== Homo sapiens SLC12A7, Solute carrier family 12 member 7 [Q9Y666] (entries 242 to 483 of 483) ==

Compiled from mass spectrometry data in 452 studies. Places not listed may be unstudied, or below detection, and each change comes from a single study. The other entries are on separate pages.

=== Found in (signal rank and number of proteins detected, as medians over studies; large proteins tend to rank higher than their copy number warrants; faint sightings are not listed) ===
• JJN-3 cells [rank 5100 of 8400 (1 study)]
• aortic endothelial cells [rank 5200 of 8600 (1 study)]
• urothelial cells [rank 4900 of 7500 (1 study)]
• brain endothelial cells [rank 5300 of 8500 (1 study)]
• prostate cancer organoids [rank 4800 of 7100 (1 study)]
• cardiac endothelial cells [rank 5300 of 8400 (1 study)]
• cholangiocytes [rank 5000 of 7500 (1 study)]
• A431 cells [rank 5200 of 7900 (1 study)]
• HT-1080 cells [rank 5400 of 8500 (2 studies, 5000 to 5800)]
• IMR-90 cells [rank 5200 of 7500 (1 study)]
• medulloblastoma [rank 5700 of 8200 (1 study)]
• medulloblastoma tumor [rank 5800 of 8300 (1 study)]
• KCNR cells [rank 6000 of 8700 (1 study)]
• foreskin fibroblasts [rank 6200 of 9000 (1 study)]

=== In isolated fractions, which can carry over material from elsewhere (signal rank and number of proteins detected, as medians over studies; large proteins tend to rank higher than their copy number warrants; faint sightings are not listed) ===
• REH cells, cell surface [rank 38 of 2300 (1 study)]
• TOM-1 cells, cell surface [rank 52 of 2300 (1 study)]
• BEL-1 cells, cell surface [rank 59 of 2300 (1 study)]
• B-ALL cell lines, cell surface [rank 35 of 750 (1 study)]
• SUP-B15 cells, cell surface [rank 71 of 2300 (1 study)]
• BV-173 cells, cell surface [rank 75 of 2500 (1 study)]
• KOPN-8 cells, cell surface [rank 85 of 2100 (1 study)]
• PANC-1 cells, extracellular vesicles [rank 120 of 2500 (1 study)]
• SEM cells, cell surface [rank 150 of 2400 (1 study)]
• HF-TERT fibroblasts, cell surface (Homo sapiens with human cytomegalovirus) [rank 130 of 1700 (1 study)]
• PANC-1 cells, cell surface [rank 140 of 1400 (1 study)]
• RS4;11 cells, cell surface [rank 210 of 2600 (1 study)]
• Ewing sarcoma xenograft tumors, plasma membrane (Homo sapiens with Mus musculus) [rank 180 of 1800 (1 study)]
• CD14+ monocytes, cell surface [rank 100 of 500 (1 study)]
• T128 cells, cell surface [rank 250 of 2800 (1 study)]
• MIA PaCa-2 cells, cell surface [rank 180 of 1300 (1 study)]
• RPMI 8226 cells, cell surface [rank 300 of 2900 (2 studies, 260 to 340)]
• monocytes, cell surface [rank 140 of 500 (1 study)]
• A549 cells, early endosomes (Homo sapiens with Influenza A virus) [rank 580 of 7400 (1 study)]
• Jurkat cells, extracellular vesicles [rank 460 of 4600 (1 study)]
• EBV B lymphoblastoid cells, cell surface [rank 370 of 2700 (1 study)]
• HaCaT cells, cell surface [rank 240 of 1100 (1 study)]
• monocyte-derived macrophages, cell surface [rank 230 of 890 (1 study)]
• HepG2 cells, mitochondria [rank 320 of 1700 (1 study)]
• A549 cells, late endosomes (Homo sapiens with Influenza A virus) [rank 680 of 7200 (1 study)]
• lung adenocarcinoma cell lines, membranes [rank 390 of 2200 (1 study)]
• pancreatic stellate cells, cell surface [rank 440 of 1800 (1 study)]
• LAPC-4 cells, extracellular vesicles [rank 840 of 5600 (1 study)]
• cerebral cortex, microvessels [rank 910 of 6100 (1 study)]
• plasma cells, cell surface [rank 760 of 3500 (1 study)]
• NB-EBC1 cells, plasma membrane [rank 910 of 5000 (1 study)]
• metastatic melanoma tissue, extracellular vesicles [rank 1000 of 6000 (1 study)]
• HEK293T cells, extracellular vesicles [rank 790 of 3400 (2 studies, 650 to 930)]
• rhabdomyosarcoma cells, membranes [rank 960 of 4500 (1 study)]
• Caco-2 cells, membranes [rank 750 of 2600 (1 study)]
• neuroblastoma xenograft, plasma membrane [rank 1100 of 4400 (1 study)]
• NLF cells, plasma membrane [rank 1100 of 4300 (1 study)]

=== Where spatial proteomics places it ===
• plasma membrane [Flp-In 293 cells, MRC-5 cells, fibroblasts, U2OS cells, HCC827 cells, NCI-H322 cells, iNeurons, CFBE41o- cells]

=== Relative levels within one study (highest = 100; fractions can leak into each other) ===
• bone cancer cell lines 100, kidney cancer cell lines 76, prostate cancer cell lines 68, biliary tract cancer cell lines 68, down to autonomic ganglia cancer cell lines 14
• HCC1187 cells 100, HCC1954 cells 70, HCC1569 cells 62, HCC1937 cells 59, down to SK-BR-3 cells 22
• HCC38 cells 100, HCC1143 cells 95, T47D cells 87, MDA-MB-157 cells 69, down to BT-20 cells 33
• HT-29 cells 100, induced pluripotent stem cells 27, RKO cells 22
• REH cells cell surface 100, TOM-1 cells cell surface 83, BEL-1 cells cell surface 35, SUP-B15 cells cell surface 32, down to EBV B lymphoblastoid cells cell surface 6
• KG-1a cells 100, KG-1 cells 52, RS4;11 cells 30, ME-1 cells 23, down to SKM-1 cells 8
• SK-MEL-1 cells 100, G-361 cells 37, SH-4 cells 31, SK-MEL-3 cells 21, down to RPMI-7951 cells 5
• SUP-B15 cells 100, A3 cells 100, COG-LL-394h cells 96, REH cells 83, down to NALM-6 cells 21
• KYSE-270 cells 100, COR-L24 cells 44, TT cells 30, SU.86.86 cells 22
• Caco-2 cells membranes 100
• fractions of trophectoderm stem cells: extracellular vesicles 100, nanovesicles 18, whole 8
• Hep3B cells 100, SNU-182 cells 94, HuH-1 cells 83, HepG2 cells 65, down to SNU-387 cells 11
• Jurkat cells 100, LPS141 cells 89, MCF7 cells 86, NCI-H2030 cells 71, down to A431 cells 42
• HPAC cells 100, PANC-1 cells 93, MIA PaCa-2 cells 72, AsPC-1 cells 53, down to SW1990 cells 1
• GIN8 cells membranes 100, GIN28 cells membranes 29
• fractions of neural stem cells: nucleus 100, whole 62, cytosol 41
• fractions of DiFi cells: extracellular vesicles 100, heavy extracellular vesicles 37
• fractions of HEK293T cells: REEP5-positive ER membrane vesicles 100, microsomes 52, whole 19
• fractions of HEK293T cells: SEC61b-positive ER membrane vesicles 100, microsomes 68, whole 39

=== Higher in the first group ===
• long-term zinc treatment vs untreated — human 22Rv1 prostate cancer cells — 5.3-fold (n=3)
• 22Rv1 prostate cancer cells vs benign RWPE-1 cells, both in MEM — human 22Rv1 prostate cancer cells vs human RWPE-1 benign prostate epithelial cells — 4.4-fold (n=3)
• CR-1-31-B (10 nM, 36 h) vs DMSO — human A375 melanoma cells — 1.6-fold (n=4)
• IFN-beta deltaS13 10x vs mock — human A549 lung epithelial cells carrying an ISG15-promoter Renilla reporter (AIR cells) — 1.6-fold (n=3)
• TGS1 knockdown vs control shRNA — human acute myeloid leukaemia cells — quantified only in TGS1 knockdown (n=3)
• interferon gamma vs untreated — cultured human brain endothelial cells — 2.2-fold (n=3)
• interferon gamma vs untreated — cultured human cardiac endothelial cells — 2.5-fold (n=3)
• interferon gamma (600 ng/ml, 48 h) vs DMSO vehicle control — colorectal cancer patient-derived organoid cells expanded in culture — 1.7-fold (n=3)
• 1% O2 vs 20% O2 for 7 days — primary human coronary artery endothelial cells cultured for 7 days — 1.7-fold (n=5)
• STM METTL3 inhibitor vs DMSO — cultured human cells — 1.4-fold (n=4)
• embryoid bodies vs iPSCs — embryoid bodies differentiated from human hi12 iPSCs vs human hi12 induced pluripotent stem cells — 1.5-fold (n=3)
• neoplastic parenchyma vs histologically healthy acinar parenchyma — microdissected parenchymal regions of pancreas from pancreatic ductal adenocarcinoma patients — 1.6-fold (n=9)
• HSV-1 infection 48 h vs 0 h — human gingival fibroblasts cultured in vitro — 1.6-fold (n=3)
• HSV-1 infection 72 h vs 0 h — human gingival fibroblasts cultured in vitro — 1.8-fold (n=3)
• gefitinib-resistant HCC827/GR vs parental HCC827 — human HCC827 lung adenocarcinoma cells — 2.4-fold (n=3)
• chronic heat stress 39 °C for 4 days vs 37 °C, wild type — human HEK293T cells — 1.7-fold (n=3)
• chronic heat stress 39 °C for 4 days vs 37 °C, Hsp90α knockout — human HEK293T cells — 2.1-fold (n=3)
• chronic heat stress 39 °C for 4 days vs 37 °C, Hsp90β knockout — human HEK293T cells — 2.4-fold (n=3)
• HCMV infection (72 h) vs mock, in ZAP knockout cells — human HFF-1 foreskin fibroblasts — quantified only in KO HCMV 72h (n=4)
• interferon gamma vs untreated — cultured human umbilical vein endothelial cells — 1.9-fold (n=3)
• induced hepatocytes vs iPSCs, both control — induced hepatocytes differentiated from human iPSCs in culture vs human induced pluripotent stem cells — 1.5-fold (n=5)
• ATG12 knockout vs wild type — day-12 induced neurons derived from human H9 embryonic stem cells — 2.1-fold (n=3)
• day 7 of neuronal induction vs undifferentiated iPSCs — human iPSC-derived cells carrying doxycycline-inducible NGN2, cultured feeder-free — 2.3-fold (n=3)
• day 14 of neuronal induction vs undifferentiated iPSCs — human iPSC-derived cells carrying doxycycline-inducible NGN2, cultured feeder-free — 2.7-fold (n=3)
• iPSC 201B7 vs parental dermal fibroblasts — human induced pluripotent stem cells 201B7 vs human dermal fibroblasts HDF1388 in culture — quantified only in iPSC (n=3)
• TNFα and IL-1β stimulation (14 days) vs unstimulated — small extracellular vesicles from the supernatant of human iPSC-derived astrocytes — 3.7-fold (n=5)
• day 60 vs day 5 of maturation, cTnC D65A mutant — human iPSC-derived cardiomyocytes — 2.4-fold (n=3)
• day 7 of neuronal differentiation vs undifferentiated iPSCs — human KOLF2.1J iPSCs differentiated into neurons in culture — 2.1-fold (n=5)
• day 10 of neuronal differentiation vs undifferentiated iPSCs — human KOLF2.1J iPSCs differentiated into neurons in culture — 2.1-fold (n=5)
• day 14 of neuronal differentiation vs undifferentiated iPSCs — human KOLF2.1J iPSCs differentiated into neurons in culture — 2.1-fold (n=5)
• day 21 of neuronal differentiation vs undifferentiated iPSCs — human KOLF2.1J iPSCs differentiated into neurons in culture — 2.4-fold (n=5)
• day 28 of neuronal differentiation vs undifferentiated iPSCs — human KOLF2.1J iPSCs differentiated into neurons in culture — 3.3-fold (n=5)
• day 5 vs day 0 of doxycycline-induced NGN3 differentiation — human NGN3-inducible iPSC-derived neurons (NGN3m line) differentiated in culture — 3.6-fold (n=3)
• day 5 vs day 3 of doxycycline-induced NGN3 differentiation — human NGN3-inducible iPSC-derived neurons (NGN3m line) differentiated in culture — 4.6-fold (n=3)
• day 9 of differentiation vs day 0 iPSCs — human Ff-I01 iPSCs differentiated into hepatocyte-like cells in 2D culture — 1.4-fold (n=3)
• day 11 of differentiation vs day 0 iPSCs — human Ff-I01 iPSCs differentiated into hepatocyte-like cells in 2D culture — 2.6-fold (n=3)
• day 13 of differentiation vs day 0 iPSCs — human Ff-I01 iPSCs differentiated into hepatocyte-like cells in 2D culture — 5.1-fold (n=3)
• day 17 of differentiation vs day 0 iPSCs — human Ff-I01 iPSCs differentiated into hepatocyte-like cells in 2D culture — 10-fold (n=2)
• day 21 of differentiation vs day 0 iPSCs — human Ff-I01 iPSCs differentiated into hepatocyte-like cells in 2D culture — 6.3-fold (n=3)
• erdafitinib-resistant vs parental — human JMSU1 bladder cancer cells — 1.7-fold (n=3)
• chronic BRAF-inhibitor resistant vs parental, both DMSO-treated — human K029A melanoma cells — 6.6-fold (n=3)
• MYLIP knockdown vs non-targeting control — lysosomes isolated by Lyso-IP from human K562 CRISPRi cells (total lysosomal extract) — 1.5-fold (n=3)
• ATP6V1E1 knockdown vs non-targeting control — lysosomes isolated by Lyso-IP from human K562 CRISPRi cells (total lysosomal extract) — 1.4-fold (n=3)
• interferon gamma vs untreated — cultured human kidney endothelial cells — 2.2-fold (n=3)
• differentiation day 1 (24 h) vs proliferating myoblasts (day -1) — immortalized human KM155C25 skeletal muscle satellite cells — 2.9-fold (n=3)
• differentiation day 2 (48 h) vs proliferating myoblasts (day -1) — immortalized human KM155C25 skeletal muscle satellite cells — 2.9-fold (n=3)
• differentiation day 3 (72 h) vs proliferating myoblasts (day -1) — immortalized human KM155C25 skeletal muscle satellite cells — 2.6-fold (n=3)
• differentiation day 4 (96 h) vs proliferating myoblasts (day -1) — immortalized human KM155C25 skeletal muscle satellite cells — 2.3-fold (n=3)
• hepatocellular carcinoma tumor vs adjacent non-tumor tissue — liver tissue from patients with hepatocellular carcinoma — 4.9-fold (n=124)
• hepatocellular carcinoma tumor vs matched adjacent non-tumor tissue — liver tissue of hepatocellular carcinoma patients — 2.8-fold (n=8)
• hepatocellular carcinoma tumor vs adjacent non-tumorous liver — immune cell-depleted cell pellets (tumor, hepatocyte and stromal cells) from liver tissue of patients with hepatocellular carcinoma — 2.5-fold (n=29)
• LNCaP prostate cancer cells vs benign RWPE-1 cells, both in MEM — human LNCaP prostate cancer cells vs human RWPE-1 benign prostate epithelial cells — 3.9-fold (n=3)
• tamoxifen-resistant (TAMR) vs parental, both serum-starved and unstimulated — human MCF7 breast cancer cells — 1.6-fold (n=3)
• tamoxifen-resistant (TAMR) cells with 4-hydroxytamoxifen vs parental cells in normal medium — human MCF7 breast cancer cells — 1.9-fold (n=3)
• palbociclib (7 days) vs DMSO, in serum-containing medium — human MDA-MB-231 breast cancer cells — 1.5-fold (n=2)
• palbociclib (7 days) vs DMSO, serum-free medium for the last 24 h — human MDA-MB-231 breast cancer cells — 1.5-fold (n=3)
• CAF-induced MDSC vs immature dendritic cells — monocyte-derived myeloid cells from healthy human blood donors — 2.1-fold (n=3)
• IGF1 supplementation vs none, day 3 of differentiation — primary human myotubes differentiated in culture from skeletal muscle myoblasts in serum-free medium — 1.5-fold (n=4)
• IFN-γ (48 h) vs no IFN-γ, both with negative control siRNA — human NCI-H1944 lung adenocarcinoma cells — 1.4-fold (n=3)
• IFN-γ (48 h) vs no IFN-γ, both with PTP4A1 siRNA — human NCI-H1944 lung adenocarcinoma cells — 1.4-fold (n=3)
• 500 nM brequinar (7 days) vs DMSO — human PaTu-8902 pancreatic cancer cells — 1.3-fold (n=3)
• PC3 prostate cancer cells vs benign RWPE-1 cells, both in MEM — human PC3 prostate cancer cells vs human RWPE-1 benign prostate epithelial cells — 2.3-fold (n=3)
• JNJ-64619178 plus indisulam (96 h) vs DMSO — human PSN1 pancreatic cancer cells — 1.7-fold (n=8)
• miR-143 mimic vs scrambled control miRNA — primary human retinal endothelial cells — 2.8-fold (n=4)
• CTCF degradation by IAA (48 h) vs untreated — human SEM B-cell acute lymphoblastic leukemia cells carrying an auxin-inducible degron on CTCF — 1.3-fold (n=3)
• SW620 vs SW480 cells — human SW620 colorectal adenocarcinoma cells vs human SW480 colorectal adenocarcinoma cells — 1.4-fold (n=3)
• chloroquine vs untreated — small extracellular vesicles from human triple-negative breast cancer cells — 1.4-fold (n=3)
• chloroquine vs untreated, both in MAP1LC3B knockout — small extracellular vesicles from human triple-negative breast cancer cells — 1.4-fold (n=2)
• temozolomide for 6 days vs untreated — human U251 glioblastoma cells under continuous temozolomide treatment — 1.6-fold (n=5)
• temozolomide for 10 days vs untreated — human U251 glioblastoma cells under continuous temozolomide treatment — 1.8-fold (n=5)
• temozolomide for 13 days vs untreated — human U251 glioblastoma cells under continuous temozolomide treatment — 1.5-fold (n=5)
• temozolomide for 21 days vs untreated — human U251 glioblastoma cells under continuous temozolomide treatment — 1.8-fold (n=5)

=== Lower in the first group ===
• 3D culture vs 2D culture — human C3A hepatocellular carcinoma cells — 1.9-fold (n=3)
• cortical organoids (IDMA medium) vs undifferentiated iPSCs — 10-week cortical organoids differentiated from human induced pluripotent stem cells vs human induced pluripotent stem cells (UCLiOO017-A-1 line) — quantified only in iPSC (n=3)
• covalent PIN1 inhibitor CL41 vs DMSO — cultured human cells — 1.8-fold (n=2)
• covalent PIN1 inhibitor CL71 vs DMSO — cultured human cells — 1.5-fold (n=2)
• STIL vs FOXJ1-negative epithelium — laser-microdissected epithelial cells from human fallopian tube lesions and high-grade serous carcinoma — 1.7-fold (n=8)
• 5 µM FRB56 vs untreated — patient-derived GNS166 glioma stem cells cultured as adherent neural stem cell cultures — 1.6-fold (n=4)
• HNF4A DNA-binding domain deletion vs wild type, at day 9 — hepatic progenitor cells (day 9 of differentiation) derived from human embryonic stem cells — 1.6-fold (n=4)
• HNF4A DNA-binding domain deletion vs wild type, at day 16 — immature hepatocytes (day 16 of differentiation) derived from human embryonic stem cells — 1.6-fold (n=4)
• 25 µM mitragynine (24 h) vs DMSO vehicle — human HT-29 colorectal adenocarcinoma cells — 1.6-fold (n=5)
• replicative senescent vs proliferative — NP-40-insoluble fraction of human IMR90 lung fibroblasts — 1.8-fold (n=4)
• replicative senescent vs proliferative, both ATP-supplemented — NP-40-insoluble fraction of human IMR90 lung fibroblasts — 1.9-fold (n=4)
• replicative senescent vs proliferative — NP-40-soluble fraction of human IMR90 lung fibroblasts — 1.8-fold (n=4)
• replicative senescent vs proliferative, both ATP-supplemented — NP-40-soluble fraction of human IMR90 lung fibroblasts — 1.8-fold (n=4)
• replicative senescent vs proliferative — total lysate of human IMR90 lung fibroblasts — 2-fold (n=4)
• replicative senescent vs proliferative cells — human IMR90 lung fibroblasts — 1.6-fold (n=4)
• replicative senescence vs proliferative cells — human IMR90 lung fibroblasts — 2.5-fold (n=4)
• replicative senescence vs proliferative — human IMR90 lung fibroblasts — 2.1-fold (n=4)
• replicative senescence vs proliferative, both treated with 8 uM Bortezomib for 4 h — human IMR90 lung fibroblasts — 2.1-fold (n=4)
• day 4 vs day 0 of neuronal differentiation — H9 human embryonic stem cells differentiating into induced neurons by NGN2 induction — 1.4-fold (n=2)
• day 6 vs day 0 of neuronal differentiation — H9 human embryonic stem cells differentiating into induced neurons by NGN2 induction — 1.4-fold (n=2)
• day 8 vs day 0 of neuronal differentiation — H9 human embryonic stem cells differentiating into induced neurons by NGN2 induction — 1.5-fold (n=2)
• CL1-5 cell line vs CL1-0 cell line — membrane proteins from human lung adenocarcinoma cell lines — 9.7-fold (n=3)
• JWJ-01-306 (5 days) vs DMSO — human pancreatic ductal adenocarcinoma cells — 1.5-fold (n=3)
• sotorasib plus JWJ-01-306 vs sotorasib alone (5 days) — human pancreatic ductal adenocarcinoma cells — 1.7-fold (n=3)
• 5 uM brequinar (7 days) vs DMSO — human PaTu-8902 pancreatic cancer cells — 2.2-fold (n=3)
• oxaliplatin vs untreated, both with scramble siRNA — human SW620 colorectal cancer cells — quantified only in siScramble (n=3)
• oxaliplatin vs untreated, both with OGT knockdown — human SW620 colorectal cancer cells — quantified only in siOGT (n=3)
• chronic vs acute stimulation at day 6 — in vitro stimulated primary human T cells — 6.2-fold (n=3)
• chronic vs acute stimulation at day 8 — in vitro stimulated primary human T cells — 4.5-fold (n=3)
• CPSF6 knockdown vs non-silencing control, both at 37 °C — human U-2 OS osteosarcoma cells — 2.4-fold (n=4)
• CPSF6 knockdown vs non-silencing control, both at 39 °C — human U-2 OS osteosarcoma cells — 2.5-fold (n=4)
• 32 °C vs 37 °C in non-silencing control cells — human U-2 OS osteosarcoma cells — 5.7-fold (n=4)
• 32 °C vs 37 °C in CPSF6 knockdown cells — human U-2 OS osteosarcoma cells — 3.4-fold (n=4)

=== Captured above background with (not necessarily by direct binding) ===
• CAR-BirA BioID vs control construct — streptavidin pull-downs from human 16HBE bronchial epithelial cells — 130-fold (n=4)
• wild-type KRAS PhastID pull-down vs no-bait control — PhastID proximity-labeling streptavidin pull-downs from human A549 cells — quantified only in KRAS WT bait (n=3)
• KRAS G12C PhastID pull-down vs no-bait control — PhastID proximity-labeling streptavidin pull-downs from human A549 cells — quantified only in KRAS G12C bait (n=3)
• KRAS G12D PhastID pull-down vs no-bait control — PhastID proximity-labeling streptavidin pull-downs from human A549 cells — quantified only in KRAS G12D bait (n=3)
• KRAS G12V PhastID pull-down vs no-bait control — PhastID proximity-labeling streptavidin pull-downs from human A549 cells — quantified only in KRAS G12V bait (n=3)
• CD9-TurboID vs cytosolic TurboID, 240 min biotin — streptavidin pull-downs of biotinylated proteins from CD9-knockout human A549 lung epithelial cells — quantified only in CD9 uninfected 240 min (n=3)
• anti-PD-L1 proximity biotinylation pull-down vs IgG1 isotype control — streptavidin pull-downs of surface proximity-biotinylated proteins from human BLM melanoma cells — 4.4-fold (n=3)
• biotin vs no biotin in MyrPalm-BirA* cells — streptavidin pull-downs from human cells expressing MyrPalm-BirA* — quantified only in MyrPalm plus biotin (n=4)
• MyrPalm-BirA* with biotin vs non-targeted BirA* — streptavidin pull-downs from human cells expressing MyrPalm-BirA* vs streptavidin pull-downs from human cells expressing BirA* — quantified only in MyrPalm plus biotin (n=3)
• biotin vs no biotin in MyrPalm-BirA* cells — streptavidin pull-downs from sucrose-gradient fractions of human cells expressing MyrPalm-BirA* — quantified only in MyrPalm plus biotin (n=3)
• MyrPalm-BirA* with biotin vs non-targeted BirA* — streptavidin pull-downs from sucrose-gradient fractions of human cells expressing MyrPalm-BirA* vs streptavidin pull-downs from sucrose-gradient fractions of human cells expressing BirA* — quantified only in MyrPalm plus biotin (n=2)
• 45S rRNA FISH+ labeling vs control — streptavidin pull-downs of biotinylated proteins from fixed human cultured cells — quantified only in 45S rRNA FISH+ (n=3)
• x-alk-IAA probe with UV vs without UV — neutravidin pull-downs of clicked probe-labeled proteins from human epithelial cancer cells — quantified only in x-alk-IAA UV (n=4)
• FLAG-ACAD11 pull-down vs empty vector control pull-down — anti-FLAG pull-downs from human HEK293 cells — 6.6-fold (n=5)
• Kir2.1 wild-type BioID vs transmembrane control BioID — BirA*-FLAG bait BioID streptavidin pull-downs from human Flp-In T-REx 293 cells — quantified only in Kir2.1 WT (n=3)
• Kir2.1 Δ314-315 mutant BioID vs transmembrane control BioID — BirA*-FLAG bait BioID streptavidin pull-downs from human Flp-In T-REx 293 cells — quantified only in Kir2.1 mutant (n=3)
• EPHB6-BirA*-FLAG pull-down vs YFP-BirA*-FLAG control — streptavidin pull-downs from human Flp-In T-REx HEK293 cells expressing BirA* fusion proteins, treated with tetracycline and biotin — quantified only in EPHB6 bait (n=3)
• TurboID-CFTR WT pull-down vs non-transfected cells — streptavidin pull-downs of biotinylated proteins from human HEK293 cells — quantified only in TurboID-CFTR WT (n=4)
• SLC12A6 pull-down vs GFP-SH control pull-down — Strep-Tactin pull-downs from human HEK293 cells with doxycycline-induced tagged protein expression — quantified only in SLC12A6 bait (n=2)
• LYN-miniTurbo pull-down vs GFP-miniTurbo, both DMSO — streptavidin pull-downs of miniTurbo proximity labelling in human Flp-In T-REx 293 cells — 5.9-fold (n=3)
• organic solvent extraction followed by Ti4+-IMAC capture vs total cell lysate — human 293T cells — quantified only in Ti4+-IMAC capture (n=3)
• biotinylated glycoproteins vs non-biotinylated background, parental cells — cell surface of human 293T cells — 550-fold (n=4)
• biotinylated glycoproteins vs non-biotinylated background, TECPR2 mutant cells — cell surface of human 293T cells — 350-fold (n=4)
• miniTurbo-CSNK1G1 (30 min biotin) vs miniTurbo-V5 alone (60 min biotin) — streptavidin pull-downs from human HEK293T cells — quantified only in CK1γ1 bait (n=3)
• EPHA2-BirA*-FLAG BioID vs YFP-BirA*-FLAG control — streptavidin pull-downs from human HEK293 T-REx cells expressing BirA*-FLAG fusions, induced with tetracycline and treated with biotin — quantified only in EPHA2 BioID (n=3)
• APH1A-miniTurbo pull-down vs GFP-miniTurbo, both DMSO — streptavidin pull-downs of miniTurbo proximity labelling in human KBM7 cells — 4.5-fold (n=3)
• Flag-UBL3 pull-down vs Flag empty vector — anti-FLAG pull-downs from human MDA-MB-231 cells — quantified only in Flag-UBL3 (n=3)
• Flag-UBL3 pull-down vs Flag-UBL3 C113/114A mutant pull-down — anti-FLAG pull-downs from human MDA-MB-231 cells — quantified only in Flag-UBL3 (n=3)
• galectin-9 IP vs isotype IgG IP — anti-galectin-9 immunoprecipitates from human monocyte-derived dendritic cells vs anti-IgG isotype control immunoprecipitates from human monocyte-derived dendritic cells — quantified only in Gal9 IP (n=3)
• TYK2-TurboID vs TurboID-GFP-NES, both with IFN-α2 for 20 min — streptavidin pull-downs of biotinylated proteins from human MRC-5/hTERT lung fibroblasts expressing TurboID fusions — quantified only in TYK2 20 min (n=3)
• endocytosed biotinylated capture vs control capture, hypoxia — streptavidin pull-downs from patient-derived glioblastoma culture U3047MG — 6.5-fold (n=3)
• endocytosed biotinylated capture vs control capture, hypoxia — streptavidin pull-downs from patient-derived glioblastoma culture U3017MG — 4.1-fold (n=3)
• basolateral biotinylated pull-down vs non-biotinylated background — NeutrAvidin pull-downs from polarized human T84 cell monolayers on transwell inserts — 3.7-fold (n=4)

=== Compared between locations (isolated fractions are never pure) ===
• membrane/organelle fraction vs cytosol, resting cells — Homo sapiens CD4+ T cells — 3-fold higher (n=3)
• isolated cerebral vessels vs bulk cortical tissue — cortical brain tissue of healthy adult humans — 10-fold higher (n=4)
• non-vesicular fraction vs small EVs — conditioned medium of human DiFi colorectal cancer cells grown in a 3D hollow-fiber bioreactor — 20-fold lower (n=4)
• immortalized HCMEC/D3 cells vs primary HBMVEC — Homo sapiens — 2.3-fold lower (n=3)
• microsomes vs cell lysate — human HEK293T cells expressing cleavable epitope-tagged REEP5 — 2.3-fold higher (n=3)
• hepatic stellate cells vs hepatocytes — Homo sapiens — 4.2-fold higher (n=3)
• HepG2 cells vs PH5CH hepatocytes — Homo sapiens — 1.8-fold higher (n=3)
• HT-29 cells vs iPSCs — Homo sapiens — 3.7-fold higher (n=3)
• MoVes vs small EVs — extracellular vesicles from human MDA-MB-231 breast cancer cells — 1.6-fold lower (n=3)
• nucleus vs cytosol — human neural stem cells — 2.2-fold higher (n=4)
• small extracellular vesicles vs cell lysate — human SW620 colorectal cancer cells — 17-fold higher (n=3)
• large extracellular vesicles vs cell lysate — human SW620 colorectal cancer cells — 15-fold higher (n=3)
• small membrane-bound remnants vs cell lysate — human SW620 colorectal cancer cells — 7.3-fold higher (n=3)
• extracellular vesicles vs whole cell lysate — Homo sapiens trophectoderm stem cells — 12-fold higher (n=6)

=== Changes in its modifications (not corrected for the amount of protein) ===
• K893 ubiquitylation (GlyGly on lysine) (Q9Y666): atrial fibrillation vs sinus rhythm — left atrial appendage tissue of patients undergoing cardiac valve surgery — 3-fold higher (n=3)
• S108 phosphorylation (Q9Y666): vvDD-IL2 vaccinia virus infection vs mock — human PANC-1 pancreatic carcinoma cells — 1.6-fold higher (n=4)
• S40 phosphorylation (Q9Y666): SARS-CoV-2 infection (24 h) vs mock — human A549-ACE2 cells — 2.8-fold higher (n=3)
• S40 phosphorylation (Q9Y666): cisplatin for 24 h vs untreated, V5-CT45 cells — human OVCAR5 ovarian cancer cells — 2.9-fold higher (n=4)
• S50 phosphorylation (Q9Y666): MRTX1257 (24 h) vs DMSO — human NCI-H358 lung cancer cells — 1.4-fold lower (n=4)
• S50 phosphorylation (Q9Y666): MRTX1257 (24 h) vs DMSO — human MIA PaCa-2 pancreatic cancer cells — 1.4-fold lower (n=4)
• S50 phosphorylation (Q9Y666): brigatinib (2.5 µM, 24 h) vs untreated — human OVCAR-8 ovarian cancer cells — 1.3-fold lower (n=3)
• S62 phosphorylation (Q9Y666): cisplatin for 24 h vs untreated, V5 control cells — human OVCAR5 ovarian cancer cells — 2.4-fold lower (n=4)
• S62 phosphorylation (Q9Y666): vvDD-IL2 vaccinia virus infection vs mock — human PANC-1 pancreatic carcinoma cells — 1.3-fold lower (n=4)
• S96 phosphorylation (Q9Y666): vvDD-IL2 vaccinia virus infection vs mock — human PANC-1 pancreatic carcinoma cells — 1.5-fold higher (n=4)
• S997 phosphorylation (Q9Y666): 30 min anti-IgM stimulation vs unstimulated, both with DMSO solvent — human BL-2 Burkitt lymphoma cells — 1.6-fold higher (n=2)
• S997 phosphorylation (Q9Y666): 10% serum (10 min) vs untreated — human ML-1 cells — 10-fold higher (n=4)
• S999 phosphorylation (Q9Y666): vvDD-IL2 vaccinia virus infection vs mock — human PANC-1 pancreatic carcinoma cells — 1.4-fold lower (n=4)
• T30 phosphorylation (Q9Y666): advanced heart failure vs non-failing control — left ventricle myocardium of adult humans — 1.7-fold higher (n=8)
• T30 phosphorylation (Q9Y666): differentiated adipocytes (solvent) vs preadipocytes — differentiated human SGBS adipocytes at day 12 vs human SGBS preadipocytes — 2.4-fold higher (n=4)
• T968 phosphorylation (Q9Y666): vvDD-IL2 vaccinia virus infection vs mock — human PANC-1 pancreatic carcinoma cells — 1.8-fold lower (n=4)
• T973 phosphorylation (Q9Y666): 14H SGK inhibitor vs DMSO, both with IGF1 — human HEK293 cells — 1.4-fold lower (n=3)
• T973 phosphorylation (Q9Y666): vvDD-IL2 vaccinia virus infection vs mock — human PANC-1 pancreatic carcinoma cells — 1.5-fold lower (n=4)
• T982 phosphorylation (Q9Y666): 10% serum (10 min) vs untreated — human ML-1 cells — 8.5-fold higher (n=4)